Tmem184b (Protein Tmem184b), Rattus norvegicus

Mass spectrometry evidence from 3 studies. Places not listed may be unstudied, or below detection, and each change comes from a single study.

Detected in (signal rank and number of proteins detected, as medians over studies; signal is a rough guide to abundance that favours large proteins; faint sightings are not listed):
neurointermediate lobe of pituitary	#3600 of 7800 (1 study)

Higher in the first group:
1 day of differentiation vs undifferentiated myoblasts, in membrane-enriched fraction of rat L6 myoblast cell line differentiated into myotubes: 1.4-fold (n=3)
3 days of differentiation vs undifferentiated myoblasts, in membrane-enriched fraction of rat L6 myoblast cell line differentiated into myotubes: 1.5-fold (n=3)
7-day myotubes vs undifferentiated myoblasts, in membrane-enriched fraction of rat L6 myoblast cell line differentiated into myotubes: 1.6-fold (n=3)

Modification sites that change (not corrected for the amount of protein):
S386 phosphorylation (G3V924): hyperosmotic stress vs untreated, in differentiated rat L6 myotubes: 5.2-fold higher (n=3)